== Staphylococcus aureus Fe/B12 periplasmic-binding domain-containing protein (SAOUHSC_02554) ==

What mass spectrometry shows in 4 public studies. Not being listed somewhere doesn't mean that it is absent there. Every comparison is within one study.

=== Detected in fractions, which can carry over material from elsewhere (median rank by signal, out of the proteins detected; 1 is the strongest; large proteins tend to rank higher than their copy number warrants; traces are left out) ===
- cultured cells, culture medium; rank 220 of 800 (1 study)

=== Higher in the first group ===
- 3.13 µM I16 vs DMSO, exponential phase — Staphylococcus aureus NCTC 8325 cultures in exponential growth phase — 2× (n=3)
- 3.13 µM I16 vs DMSO, stationary phase — Staphylococcus aureus NCTC 8325 cultures in stationary growth phase — 2.3× (n=3)

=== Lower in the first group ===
- monensin-resistant mutant 2 vs susceptible parent strain — Staphylococcus aureus USA300 JE2 strains grown in Mueller-Hinton broth — 1.4× (n=2)

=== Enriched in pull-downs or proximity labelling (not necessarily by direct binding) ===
- ABP2 probe (2 uM) vs DMSO — activity-based probe pull-downs from Staphylococcus aureus cells — 2.3× (n=3)
- ABP2 probe (5 uM) vs DMSO — activity-based probe pull-downs from Staphylococcus aureus cells — 3.3× (n=3)
- ABP3 probe (5 uM) vs DMSO — activity-based probe pull-downs from Staphylococcus aureus cells — 2.5× (n=3)
- ABP4 probe (5 uM) vs DMSO — activity-based probe pull-downs from Staphylococcus aureus cells — 2.1× (n=3)